**Sus scrofa TRIM72 (Tripartite motif-containing protein 72)**

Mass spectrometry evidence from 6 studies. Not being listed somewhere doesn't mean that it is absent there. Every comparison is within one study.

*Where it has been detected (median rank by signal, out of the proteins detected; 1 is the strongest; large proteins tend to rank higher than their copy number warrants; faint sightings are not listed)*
  longissimus dorsi muscle — rank 140 of 5100 (1 study)
  skeletal muscle — rank 92 of 1900 (2 studies, 87 to 96)
  vocal fold — rank 200 of 1600 (1 study)
  fermented sausage (Sus scrofa with Lactococcus lactis) — rank 220 of 1900 (1 study)
  skeletal muscle — rank 220 of 780 (1 study)

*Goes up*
  longissimus dorsi muscle of large-body Lijiang pigs; 6 months vs 0 months old, large-body Lijiang pigs: 3.1-fold (n=3)
  longissimus dorsi muscle of small-body Lijiang pigs; 6 months vs 0 months old, small-body Lijiang pigs: 2.6-fold (n=3)

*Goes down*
  skeletal muscle (tibialis cranialis) of 3.5-month-old pigs; Duchenne muscular dystrophy model (DMD exon 52 deletion) vs wild type: 1.5-fold (n=3)